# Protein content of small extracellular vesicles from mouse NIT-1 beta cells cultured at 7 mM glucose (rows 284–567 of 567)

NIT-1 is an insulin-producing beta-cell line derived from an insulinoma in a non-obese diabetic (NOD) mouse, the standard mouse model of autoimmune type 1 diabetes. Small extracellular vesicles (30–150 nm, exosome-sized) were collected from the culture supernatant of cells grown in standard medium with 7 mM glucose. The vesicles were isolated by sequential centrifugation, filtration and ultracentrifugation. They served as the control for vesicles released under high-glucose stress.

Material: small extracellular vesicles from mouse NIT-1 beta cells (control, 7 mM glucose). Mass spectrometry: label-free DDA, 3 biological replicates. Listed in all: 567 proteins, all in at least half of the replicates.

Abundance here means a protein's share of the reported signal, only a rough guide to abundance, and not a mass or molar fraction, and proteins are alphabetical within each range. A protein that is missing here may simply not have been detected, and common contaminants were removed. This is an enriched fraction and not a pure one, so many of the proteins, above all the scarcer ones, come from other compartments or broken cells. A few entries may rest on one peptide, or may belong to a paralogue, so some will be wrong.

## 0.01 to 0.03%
gene_name,accession,name,usual_location
Aars1,Q8BGQ7,"Alanine--tRNA ligase, cytoplasmic",cytoplasm and nucleus
Acp1,Q9D358,Low molecular weight phosphotyrosine protein phosphatase,cytoplasm
Actb,P60710,"Actin, cytoplasmic 1",cytoplasm and cytoskeleton
Actr1a,P61164,Alpha-centractin,cytoplasm and cytoskeleton
Actr2,P61161,Actin-related protein 2,cytoplasm and cytoskeleton
Actr3,Q99JY9,Actin-related protein 3,cytoplasm and cytoskeleton
Adam10,O35598,Disintegrin and metalloproteinase domain-containing protein 10,cell membrane and Golgi
Aimp1,P31230,Aminoacyl tRNA synthase complex-interacting multifunctional protein 1,nucleus and cytoplasm
Akr1b1,P45376,Aldo-keto reductase family 1 member B1,cytoplasm
Aldh9a1,Q9JLJ2,4-trimethylaminobutyraldehyde dehydrogenase,cytoplasm and cytosol
Ankfy1,Q810B6,Rabankyrin-5,cytoplasm and endosome membrane
Anp32e,P97822,Acidic leucine-rich nuclear phosphoprotein 32 family member E,cytoplasm and nucleus
Ap2b1,Q9DBG3,AP-2 complex subunit beta,cell membrane and membrane
Ap2m1,P84091,AP-2 complex subunit mu,cell membrane and membrane
Aprt,P08030,Adenine phosphoribosyltransferase,cytoplasm
Arhgdia,Q99PT1,Rho GDP-dissociation inhibitor 1,cytoplasm
Atp1a3,Q6PIC6,Sodium/potassium-transporting ATPase subunit alpha-3,cell membrane
Atp1b3,P97370,Sodium/potassium-transporting ATPase subunit beta-3,apical cell membrane and basolateral cell membrane
Atp2b1,G5E829,Plasma membrane calcium-transporting ATPase 1,cell membrane and basolateral cell membrane
Atp6v1b2,P62814,"V-type proton ATPase subunit B, brain isoform",apical cell membrane and melanosome
Banf1,O54962,Barrier-to-autointegration factor,nucleus and chromosome
Brk1,Q91VR8,Protein BRICK1,cytoplasm and cytoskeleton
Cad,B2RQC6,Multifunctional protein CAD,cytoplasm and nucleus
Cand1,Q6ZQ38,Cullin-associated NEDD8-dissociated protein 1,cytoplasm and nucleus
Canx,P35564,Calnexin,endoplasmic reticulum and mitochondrion
Capza2,P47754,F-actin-capping protein subunit alpha-2,
Capzb,P47757,F-actin-capping protein subunit beta,cytoplasm and cytoskeleton
Cd63,P41731,CD63 antigen,cell membrane and lysosome
Cdk1,P11440,Cyclin-dependent kinase 1,nucleus and cytoplasm
Chmp2a,Q9DB34,Charged multivesicular body protein 2a,late endosome membrane and cytoplasm
Cldn1,O88551,Claudin-1,cell junction and tight junction
Cltb,Q6IRU5,Clathrin light chain B,cytoplasmic vesicle membrane and membrane
Col6a2,Q02788,Collagen alpha-2(VI) chain,secreted and extracellular space
Copg1,Q9QZE5,Coatomer subunit gamma-1,cytoplasm and cytosol
Cops3,O88543,COP9 signalosome complex subunit 3,cytoplasm and nucleus
Cops4,O88544,COP9 signalosome complex subunit 4,cytoplasm and nucleus
Coro1c,Q9WUM4,Coronin-1C,cell membrane and cell projection
Cp,Q61147,Ceruloplasmin,secreted
Crocc,Q8CJ40,Rootletin,cytoplasm and cytoskeleton
Ctps1,P70698,CTP synthase 1,cytoplasm and cytosol
Ctsz,Q9WUU7,Cathepsin Z,lysosome
Cyth4,Q80YW0,Cytohesin-4,cell membrane
Dars1,Q922B2,"Aspartate--tRNA ligase, cytoplasmic",cytoplasm
Ddx1,Q91VR5,ATP-dependent RNA helicase DDX1,nucleus and cytoplasm
Ddx39b,Q9Z1N5,Spliceosome RNA helicase Ddx39b,nucleus and cytoplasm
Ddx3x,Q62167,ATP-dependent RNA helicase DDX3X,cell membrane and nucleus
Dpp4,P28843,Dipeptidyl peptidase 4,secreted and cell membrane
Dynll2,Q9D0M5,"Dynein light chain 2, cytoplasmic",cytoplasm and cytoskeleton
Ece1,Q4PZA2,Endothelin-converting enzyme 1,cell membrane
Eef1b,O70251,Elongation factor 1-beta,
Eif2s1,Q6ZWX6,Eukaryotic translation initiation factor 2 subunit 1,cytoplasm and stress granule
Eif2s2,Q99L45,Eukaryotic translation initiation factor 2 subunit 2,cytoplasm and cytosol
Eif3f,Q9DCH4,Eukaryotic translation initiation factor 3 subunit F,cytoplasm
Eif3i,Q9QZD9,Eukaryotic translation initiation factor 3 subunit I,cytoplasm
Eif3k,Q9DBZ5,Eukaryotic translation initiation factor 3 subunit K,nucleus and cytoplasm
Eif3m,Q99JX4,Eukaryotic translation initiation factor 3 subunit M,cytoplasm
Eif4a3,Q91VC3,Eukaryotic initiation factor 4A-III,nucleus and cytoplasm
Eif4e,P63073,Eukaryotic translation initiation factor 4E,cytoplasm and p-body
Elfn2,Q68FM6,Protein phosphatase 1 regulatory subunit 29,membrane
Enpep,P16406,Glutamyl aminopeptidase,cell membrane
Fabp5,Q05816,Fatty acid-binding protein 5,cytoplasm and nucleus
Farsa,Q8C0C7,Phenylalanine--tRNA ligase alpha subunit,cytoplasm
Fbln2,P37889,Fibulin-2,secreted and extracellular space
Fkbp1a,P26883,Peptidyl-prolyl cis-trans isomerase FKBP1A,cytoplasm and cytosol
Flnb,Q80X90,Filamin-B,cytoplasm and cell cortex
Ganab,Q8BHN3,Neutral alpha-glucosidase AB,endoplasmic reticulum and Golgi
Gfpt1,P47856,Glutamine--fructose-6-phosphate aminotransferase [isomerizing] 1,
Gnai3,Q9DC51,Guanine nucleotide-binding protein G(i) subunit alpha-3,cytoplasm and cell membrane
Gng2,P63213,Guanine nucleotide-binding protein G(I)/G(S)/G(O) subunit gamma-2,cell membrane
Gpld1,O70362,Phosphatidylinositol-glycan-specific phospholipase D,secreted
Gprasp1,Q5U4C1,G-protein coupled receptor-associated sorting protein 1,cytoplasm
Gstp1,P19157,Glutathione S-transferase P 1,cytoplasm and mitochondrion
H1-4,P43274,Histone H1.4,nucleus and chromosome
H2az2,Q3THW5,Histone H2A.V,nucleus and chromosome
Hint1,P70349,Adenosine 5'-monophosphoramidase HINT1,cytoplasm and nucleus
Hnrnpl,Q8R081,Heterogeneous nuclear ribonucleoprotein L,nucleus and nucleoplasm
Hpcal1,P62748,Hippocalcin-like protein 1,membrane
Hspa2,P17156,Heat shock-related 70 kDa protein 2,cytoplasm and cytoskeleton
Hspa9,P38647,"Stress-70 protein, mitochondrial",mitochondrion and nucleus
Igf2r,Q07113,Cation-independent mannose-6-phosphate receptor,Golgi and endosome membrane
Ipo5,Q8BKC5,Importin-5,cytoplasm and nucleus
Ist1,Q9CX00,IST1 homolog,cytoplasmic vesicle and cytoplasm
Itm2b,O89051,Integral membrane protein 2B,Golgi and cell membrane
Kctd12,Q6WVG3,BTB/POZ domain-containing protein KCTD12,presynaptic cell membrane and postsynaptic cell membrane
Krt19,P19001,"Keratin, type I cytoskeletal 19",
Lars1,Q8BMJ2,"Leucine--tRNA ligase, cytoplasmic",cytoplasm
Lck,P06240,Proto-oncogene tyrosine-protein kinase LCK,cell membrane and cytoplasm
Lgals2,Q9CQW5,Galectin-2,
Macroh2a1,Q9QZQ8,Core histone macro-H2A.1,nucleus and chromosome
Mcm3,P25206,DNA replication licensing factor MCM3,nucleus and chromosome
Mcm4,P49717,DNA replication licensing factor MCM4,nucleus and chromosome
Mif,P34884,Macrophage migration inhibitory factor,secreted and cytoplasm
Myh14,Q6URW6,Myosin-14,
Ncstn,P57716,Nicastrin,membrane and cytoplasmic vesicle membrane
Nedd4l,Q8CFI0,E3 ubiquitin-protein ligase NEDD4-like,cytoplasm and Golgi
Nid2,O88322,Nidogen-2,secreted and extracellular space
Nras,P08556,GTPase NRas,cell membrane and Golgi
Nsf,P46460,Vesicle-fusing ATPase,cytoplasm
Oxr1,Q4KMM3,Oxidation resistance protein 1,mitochondrion and nucleus
P01631,P01631,Ig kappa chain V-II region 26-10,
P4hb,P09103,Protein disulfide-isomerase,endoplasmic reticulum and melanosome
Pa2g4,P50580,Proliferation-associated protein 2G4,cytoplasm and nucleus
Pcbp2,Q61990,Poly(rC)-binding protein 2,nucleus and cytoplasm
Pcolce,Q61398,Procollagen C-endopeptidase enhancer 1,secreted
Pdia3,P27773,Protein disulfide-isomerase A3,endoplasmic reticulum and melanosome
Pdia6,Q922R8,Protein disulfide-isomerase A6,endoplasmic reticulum and cell membrane
Pfkl,P12382,"ATP-dependent 6-phosphofructokinase, liver type",cytoplasm
Pgm1,Q9D0F9,Phosphoglucomutase-1,cytoplasm
Plscr1,Q9JJ00,Phospholipid scramblase 1,cell membrane and nucleus
Plscr3,Q9JIZ9,Phospholipid scramblase 3,mitochondrion and nucleus
Ppp1ca,P62137,Serine/threonine-protein phosphatase PP1-alpha catalytic subunit,cytoplasm and nucleus
Ppp1cb,P62141,Serine/threonine-protein phosphatase PP1-beta catalytic subunit,cytoplasm and nucleus
Prdx6,O08709,Peroxiredoxin-6,cytoplasm and lysosome
Prmt1,Q9JIF0,Protein arginine N-methyltransferase 1,nucleus and nucleoplasm
Prnp,P04925,Major prion protein,cell membrane and Golgi
Prpf40a,Q9R1C7,Pre-mRNA-processing factor 40 homolog A,nucleus
Psma7,Q9Z2U0,Proteasome subunit alpha type-7,cytoplasm and nucleus
Psmb2,Q9R1P3,Proteasome subunit beta type-2,cytoplasm and nucleus
Psmb4,P99026,Proteasome subunit beta type-4,cytoplasm and nucleus
Psmb6,Q60692,Proteasome subunit beta type-6,cytoplasm and nucleus
Psmc1,P62192,26S proteasome regulatory subunit 4,cytoplasm and nucleus
Psmc3,O88685,26S proteasome regulatory subunit 6A,cytoplasm and nucleus
Psmc5,P62196,26S proteasome regulatory subunit 8,cytoplasm and nucleus
Psmc6,P62334,26S proteasome regulatory subunit 10B,cytoplasm and nucleus
Psmd11,Q8BG32,26S proteasome non-ATPase regulatory subunit 11,
Psmd12,Q9D8W5,26S proteasome non-ATPase regulatory subunit 12,
Psmd13,Q9WVJ2,26S proteasome non-ATPase regulatory subunit 13,
Psme3,P61290,Proteasome activator complex subunit 3,nucleus and cytoplasm
Psme4,Q5SSW2,Proteasome activator complex subunit 4,cytoplasm and cytosol
Ptma,P26350,Prothymosin alpha,nucleus
Rab14,Q91V41,Ras-related protein Rab-14,recycling endosome and early endosome membrane
Rab2a,P53994,Ras-related protein Rab-2A,endoplasmic reticulum and melanosome
Rars1,Q9D0I9,"Arginine--tRNA ligase, cytoplasmic",cytoplasm and cytosol
Rcc1,Q8VE37,Regulator of chromosome condensation,nucleus and chromosome
Rhog,P84096,Rho-related GTP-binding protein RhoG,cell membrane
Rpl10a,P53026,Large ribosomal subunit protein uL1,cytoplasm
Rpl11,Q9CXW4,Large ribosomal subunit protein uL5,nucleus and nucleolus
Rpl12,P35979,Large ribosomal subunit protein uL11,cytoplasm
Rpl13a,P19253,Large ribosomal subunit protein uL13,cytoplasm
Rpl17,Q9CPR4,Large ribosomal subunit protein uL22,cytoplasm
Rpl24,Q8BP67,Large ribosomal subunit protein eL24,cytoplasm
Rpl28,P41105,Large ribosomal subunit protein eL28,cytoplasm
Rpl35a,O55142,Large ribosomal subunit protein eL33,cytoplasm
Rpl36,P47964,Large ribosomal subunit protein eL36,cytoplasm and cytosol
Rpl5,P47962,Large ribosomal subunit protein uL18,cytoplasm and nucleus
Rplp0,P14869,Large ribosomal subunit protein uL10,nucleus and cytoplasm
Rps11,P62281,Small ribosomal subunit protein uS17,cytoplasm and nucleus
Rps12,P63323,Small ribosomal subunit protein eS12,nucleus and nucleolus
Rps20,P60867,Small ribosomal subunit protein uS10,cytoplasm
Rps7,P62082,Small ribosomal subunit protein eS7,cytoplasm and cytoskeleton
Rras2,P62071,Ras-related protein R-Ras2,cell membrane and Golgi
Rtn3,Q9ES97,Reticulon-3,endoplasmic reticulum and Golgi
Ruvbl2,Q9WTM5,RuvB-like 2,nucleus and nucleoplasm
Sars1,P26638,"Serine--tRNA ligase, cytoplasmic",cytoplasm and nucleus
Set,Q9EQU5,Protein SET,cytoplasm and cytosol
Sf3b4,Q8QZY9,Splicing factor 3B subunit 4,nucleus
Sfpq,Q8VIJ6,"Splicing factor, proline- and glutamine-rich",nucleus and cytoplasm
Slc16a1,P53986,Monocarboxylate transporter 1,cell membrane and basolateral cell membrane
Slc1a4,O35874,Neutral amino acid transporter A,membrane and melanosome
Slc6a11,P31650,Sodium- and chloride-dependent GABA transporter 3,cell membrane
Snap25,P60879,Synaptosomal-associated protein 25,cytoplasm and perinuclear region
Snrnp200,Q6P4T2,U5 small nuclear ribonucleoprotein 200 kDa helicase,nucleus
Snrpe,P62305,Small nuclear ribonucleoprotein E,cytoplasm and cytosol
Snx18,Q91ZR2,Sorting nexin-18,endomembrane system and endosome membrane
Sparc,P07214,SPARC,secreted and extracellular space
Srp14,P16254,Signal recognition particle 14 kDa protein,cytoplasm
Srp9,P49962,Signal recognition particle 9 kDa protein,cytoplasm
Srsf2,Q62093,Serine/arginine-rich splicing factor 2,nucleus and nucleoplasm
Srsf3,P84104,Serine/arginine-rich splicing factor 3,nucleus and cytoplasm
Ssb,P32067,Lupus La protein homolog,nucleus
St13,Q99L47,Hsc70-interacting protein,cytoplasm
Stx1a,O35526,Syntaxin-1A,cytoplasmic vesicle and secretory vesicle
Supt16h,Q920B9,FACT complex subunit SPT16,nucleus and chromosome
Terf1,P70371,Telomeric repeat-binding factor 1,nucleus and chromosome
Tfrc,Q62351,Transferrin receptor protein 1,cell membrane and melanosome
Tgm2,P21981,Protein-glutamine gamma-glutamyltransferase 2,cytoplasm and cytosol
Tollip,Q9QZ06,Toll-interacting protein,cytoplasm and endosome
Top2a,Q01320,DNA topoisomerase 2-alpha,cytoplasm and nucleus
Tra2b,P62996,Transformer-2 protein homolog beta,nucleus
Trim28,Q62318,Transcription intermediary factor 1-beta,nucleus
Tubal3,Q3UX10,Tubulin alpha chain-like 3,cytoplasm and cytoskeleton
Tubb3,Q9ERD7,Tubulin beta-3 chain,cytoplasm and cytoskeleton
Uprt,B1AVZ0,Uracil phosphoribosyltransferase homolog,cytoplasm and nucleus
Uso1,Q9Z1Z0,General vesicular transport factor p115,cytoplasm and cytosol
Usp5,P56399,Ubiquitin carboxyl-terminal hydrolase 5,cytoplasm and stress granule
Vamp3,P63024,Vesicle-associated membrane protein 3,early endosome membrane and recycling endosome membrane
Vps35,Q9EQH3,Vacuolar protein sorting-associated protein 35,cytoplasm and membrane
Vsnl1,P62761,Visinin-like protein 1,
Xrcc6,P23475,X-ray repair cross-complementing protein 6,nucleus and chromosome
Ybx1,P62960,Y-box-binding protein 1,cytoplasm and nucleus
Ywhab,Q9CQV8,14-3-3 protein beta/alpha,cytoplasm and melanosome
Ywhag,P61982,14-3-3 protein gamma,cytoplasm and cytosol
Zup1,Q3T9Z9,Zinc finger-containing ubiquitin peptidase 1,cytoplasm and nucleus

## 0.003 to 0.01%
gene_name,protein_id,protein_name,usual_location
Akr1c13,Q8VC28,Aldo-keto reductase family 1 member C13,
Alcam,Q61490,CD166 antigen,cell membrane and cell projection
Anxa7,Q07076,Annexin A7,
Arid4b,A2CG63,AT-rich interactive domain-containing protein 4B,nucleus
C2cd4d,P0CG09,C2 calcium-dependent domain-containing protein 4D,
Cbr1,P48758,Carbonyl reductase [NADPH] 1,cytoplasm
Ccar2,Q8VDP4,Cell cycle and apoptosis regulator protein 2,nucleus and cytoplasm
Cd151,O35566,CD151 antigen,cell membrane
Cd47,Q61735,Leukocyte surface antigen CD47,cell membrane
Chp1,P61022,Calcineurin B homologous protein 1,nucleus and cytoplasm
Cndp2,Q9D1A2,Cytosolic non-specific dipeptidase,cytoplasm
Cpsf6,Q6NVF9,Cleavage and polyadenylation specificity factor subunit 6,nucleus and nucleoplasm
Ctbp1,O88712,C-terminal-binding protein 1,cytoplasm and nucleus
Dab2,P98078,Disabled homolog 2,cytoplasmic vesicle and clathrin-coated vesicle membrane
Dek,Q7TNV0,Protein DEK,nucleus
Dnaja2,Q9QYJ0,DnaJ homolog subfamily A member 2,membrane
Dnajc7,Q9QYI3,DnaJ homolog subfamily C member 7,cytoplasm and nucleus
Eif2s3x,Q9Z0N1,"Eukaryotic translation initiation factor 2 subunit 3, X-linked",cytoplasm and cytosol
Eif5a2,Q8BGY2,Eukaryotic translation initiation factor 5A-2,cytoplasm and nucleus
Elavl1,P70372,ELAV-like protein 1,cytoplasm and nucleus
Enah,Q03173,Protein enabled homolog,cytoplasm and cytoskeleton
F11r,O88792,Junctional adhesion molecule A,cell junction and tight junction
Fam234a,Q8C0Z1,Protein FAM234A,membrane
Fam98b,Q80VD1,Protein FAM98B,nucleus and cytoplasm
Fermt3,Q8K1B8,Fermitin family homolog 3,cell projection and podosome
Fxr2,Q9WVR4,RNA-binding protein FXR2,cytoplasm and cytoplasmic ribonucleoprotein granule
G6pdx,Q00612,Glucose-6-phosphate 1-dehydrogenase X,cytoplasm and cytosol
Gna13,P27601,Guanine nucleotide-binding protein subunit alpha-13,membrane and melanosome
Hnrnpm,Q9D0E1,Heterogeneous nuclear ribonucleoprotein M,nucleus
Hsph1,Q61699,Heat shock protein 105 kDa,cytoplasm and nucleus
Ilf2,Q9CXY6,Interleukin enhancer-binding factor 2,nucleus and nucleolus
Impdh2,P24547,Inosine-5'-monophosphate dehydrogenase 2,cytoplasm and nucleus
Itga5,P11688,Integrin alpha-5,cell membrane and cell junction
Jam3,Q9D8B7,Junctional adhesion molecule C,cell membrane and cell junction
Klc1,O88447,Kinesin light chain 1,cell projection and growth cone
Lamp1,P11438,Lysosome-associated membrane glycoprotein 1,lysosome and endosome membrane
Lap3,Q9CPY7,Cytosol aminopeptidase,cytoplasm
Lsr,Q99KG5,Lipolysis-stimulated lipoprotein receptor,cell membrane and cell junction
Luc7l3,Q5SUF2,Luc7-like protein 3,nucleus
Marcks,P26645,Myristoylated alanine-rich C-kinase substrate,cell membrane and cytoplasm
Mars1,Q68FL6,"Methionine--tRNA ligase, cytoplasmic",cytoplasm and cytosol
Mdh2,P08249,"Malate dehydrogenase, mitochondrial",mitochondrion
Mvb12a,Q78HU3,Multivesicular body subunit 12A,cytoplasm and cytoskeleton
Myh10,Q61879,Myosin-10,cell projection and lamellipodium
Nap1l4,Q78ZA7,Nucleosome assembly protein 1-like 4,nucleus and cytoplasm
Napa,Q9DB05,Alpha-soluble NSF attachment protein,cell membrane
P10404,P10404,MLV-related proviral Env polyprotein,virion membrane and cell membrane
Pabpn1,Q8CCS6,Polyadenylate-binding protein 2,cytoplasm and nucleus
Pafah1b1,P63005,Platelet-activating factor acetylhydrolase IB subunit beta,cytoplasm and cytoskeleton
Pcna,P17918,Proliferating cell nuclear antigen,nucleus
Pebp1,P70296,Phosphatidylethanolamine-binding protein 1,cytoplasm
Pgd,Q9DCD0,"6-phosphogluconate dehydrogenase, decarboxylating",cytoplasm
Plaa,P27612,Phospholipase A-2-activating protein,nucleus and cytoplasm
Plp2,Q9R1Q7,Proteolipid protein 2,membrane
Pol,P10400,Retrovirus-related Pol polyprotein,
Polr2h,Q923G2,"DNA-directed RNA polymerases I, II, and III subunit RPABC3",nucleus and nucleolus
Prkdc,P97313,DNA-dependent protein kinase catalytic subunit,nucleus and nucleolus
Psat1,Q99K85,Phosphoserine aminotransferase,
Psma4,Q9R1P0,Proteasome subunit alpha type-4,cytoplasm and nucleus
Psma6,Q9QUM9,Proteasome subunit alpha type-6,cytoplasm and nucleus
Psmd7,P26516,26S proteasome non-ATPase regulatory subunit 7,
Rab8b,P61028,Ras-related protein Rab-8B,cell membrane and cytoplasmic vesicle
Rap2c,Q8BU31,Ras-related protein Rap-2c,cytoplasm and recycling endosome membrane
Rbm25,B2RY56,RNA-binding protein 25,nucleus and cytoplasm
RO60,O08848,RNA-binding protein Ro60,cytoplasm
Rpl26,P61255,Large ribosomal subunit protein uL24,cytoplasm
Rpl9,P51410,Large ribosomal subunit protein uL6,cytoplasm
RTRAF,Q9CQE8,"RNA transcription, translation and transport factor protein",nucleus and cytoplasm
Ruvbl1,P60122,RuvB-like 1,nucleus and nucleoplasm
S100a14,Q9D2Q8,Protein S100-A14,cytoplasm
Scgn,Q91WD9,Secretagogin,cytoplasm and secreted
Septin11,Q8C1B7,Septin-11,cytoplasm and cytoskeleton
Septin7,O55131,Septin-7,cytoplasm and chromosome
Septin9,Q80UG5,Septin-9,cytoplasm and cytoskeleton
Skp1,Q9WTX5,S-phase kinase-associated protein 1,
Slc16a3,P57787,Monocarboxylate transporter 4,cell membrane and basolateral cell membrane
Slc44a2,Q8BY89,Choline transporter-like protein 2,cell membrane and mitochondrion
Smarcc1,P97496,SWI/SNF complex subunit SMARCC1,nucleus and cytoplasm
Smg1,Q8BKX6,Serine/threonine-protein kinase SMG1,nucleus and cytoplasm
Snf8,Q9CZ28,Vacuolar-sorting protein SNF8,cytoplasm and endosome membrane
Srm,Q64674,Spermidine synthase,
Srrt,Q99MR6,Serrate RNA effector molecule homolog,nucleus and nucleoplasm
Trpv2,Q9WTR1,Transient receptor potential cation channel subfamily V member 2,cell membrane and cytoplasm
Tspan14,Q8QZY6,Tetraspanin-14,cell membrane
Ttll12,Q3UDE2,Tubulin--tyrosine ligase-like protein 12,cytoplasm and midbody
U2af1,Q9D883,Splicing factor U2AF 35 kDa subunit,nucleus
Ubqln2,Q9QZM0,Ubiquilin-2,cytoplasm and nucleus
Vps25,Q9CQ80,Vacuolar protein-sorting-associated protein 25,cytoplasm and endosome membrane
Vps36,Q91XD6,Vacuolar protein-sorting-associated protein 36,cytoplasm and endosome
Wdr1,O88342,WD repeat-containing protein 1,cytoplasm and cytoskeleton

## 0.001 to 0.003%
gene_name,protein_id,name,usual_location
Xpo7,Q9EPK7,Exportin-7,cytoplasm and nucleus